Arabidopsis thaliana BGLU19 – Beta-glucosidase 19

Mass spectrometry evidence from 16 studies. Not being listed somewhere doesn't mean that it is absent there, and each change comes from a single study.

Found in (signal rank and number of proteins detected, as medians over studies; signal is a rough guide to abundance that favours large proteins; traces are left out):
seed; rank 18 of 1400 (3 studies, 11 to 50)
dry seed; rank 27 of 2800 (1 study)
whole plant; rank 2200 of 10000 (1 study)
seedling; rank 1700 of 3900 (6 studies, 250 to 4600)
root; rank 3100 of 7800 (2 studies, 2000 to 4200)

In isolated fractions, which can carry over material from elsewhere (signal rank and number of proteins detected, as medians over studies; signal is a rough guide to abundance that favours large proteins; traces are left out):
seed, polysomes; rank 73 of 5300 (1 study)
seed, monosomes; rank 100 of 6300 (1 study)
hypocotyl, membranes; rank 180 of 910 (1 study)
hypocotyl, cytosol; rank 360 of 2900 (1 study)

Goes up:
seeds of Arabidopsis thaliana accession Cvi-0 vs seeds of Arabidopsis thaliana accession Col-0 | Cvi-0 vs Col-0, imbibed seeds, monosomal fraction | 4.4× (n=3)
Arabidopsis thaliana plants | nitrogen starvation vs control with nitrogen, in atg8 nine-gene mutant | 2.1× (n=4)

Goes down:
dry seeds of Arabidopsis thaliana | YFP-AFP2 overexpression vs dwa1 dwa2 double mutant, both in dwa1 dwa2 background | 3.4× (n=3)
seeds of Arabidopsis thaliana Col-0 | 26 h vs 6 h after imbibition | 1.5× (n=3)
seeds of Arabidopsis thaliana Col-0 | 48 h vs 26 h after imbibition | 3.2× (n=3)
seeds of Arabidopsis thaliana Col-0 | 72 h vs 48 h after imbibition | 3.3× (n=3)
whole seedlings of Arabidopsis thaliana Col-0 grown 3 days in the dark | 24 h white light vs 0 h (etiolated) | 1.5× (n=3)
whole seedlings of Arabidopsis thaliana Col-0 grown 3 days in the dark | 72 h white light vs 0 h (etiolated) | 2.3× (n=3)
whole seedlings of Arabidopsis thaliana Col-0 grown 3 days in the dark | 96 h white light vs 0 h (etiolated) | 2.9× (n=3)